Title: eukaryotic translation initiation factor 4H isoform 2 (NP_001230377.1), Sus scrofa

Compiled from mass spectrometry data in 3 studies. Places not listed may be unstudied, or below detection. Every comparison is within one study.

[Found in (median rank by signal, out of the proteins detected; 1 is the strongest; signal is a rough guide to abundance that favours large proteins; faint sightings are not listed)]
- muscle satellite cells — #380 of 2700 (1 study)
- skeletal muscle — #560 of 1800 (2 studies, 490 to 620)
- heart — #490 of 1300 (2 studies, 470 to 500)
- biceps femoris muscle — #490 of 910 (1 study)
- skeletal muscle (thigh) — #710 of 1700 (1 study)
- triceps brachii muscle — #530 of 950 (1 study)
- skeletal muscle (upper arm) — #700 of 1600 (1 study)